## Os02g0815800, Os02g0815800 protein in Oryza sativa

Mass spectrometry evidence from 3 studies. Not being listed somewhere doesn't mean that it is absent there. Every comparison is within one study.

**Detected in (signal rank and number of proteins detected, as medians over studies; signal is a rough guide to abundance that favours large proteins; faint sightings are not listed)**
cultured cells: rank 1100 of 1900 (1 study)
leaf: rank 3600 of 7700 (2 studies, 3500 to 3700)
seed: rank 3900 of 6000 (1 study)